**Hopanoid biosynthesis associated glycosyl transferase protein HpnI (ZMO0972) in Zymomonas mobilis**

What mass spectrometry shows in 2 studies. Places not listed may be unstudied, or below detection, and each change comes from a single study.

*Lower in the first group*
Zymomonas mobilis ZM4 cells grown in rich medium with glucose; aerobic vs anaerobic growth, rich medium, stationary phase: 1.6-fold (n=3)
Zymomonas mobilis ZM4 cultures grown anaerobically; 50% hydrolysate vs minimal medium: 1.5-fold (n=3)
Zymomonas mobilis ZM4 cultures grown anaerobically; 100% hydrolysate vs minimal medium: 1.7-fold (n=3)
Zymomonas mobilis ZM4 cultures grown anaerobically; 0.15 M isobutanol vs untreated minimal medium: 1.7-fold (n=4)